Cupriavidus metallidurans nirS, Nitrite reductase (Cytochrome cd1) (Cytochrome oxidase) (Hydroxylamine reductase) [Q1LII2]

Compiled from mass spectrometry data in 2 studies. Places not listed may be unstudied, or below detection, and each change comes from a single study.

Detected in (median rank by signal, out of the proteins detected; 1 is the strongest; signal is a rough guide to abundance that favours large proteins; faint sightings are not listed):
  cultured cells — no. 390 of 1900 (2 studies, 120 to 660)

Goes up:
  copper (5 days) vs untreated [Cupriavidus metallidurans CH34 cells in mineral water]: 2.2× (n=3)
  copper ions (3 days) vs untreated [Cupriavidus metallidurans CH34 cells in mineral water]: 2.1× (n=3)
  copper ions (4 days) vs untreated [Cupriavidus metallidurans CH34 cells in mineral water]: 2.7× (n=3)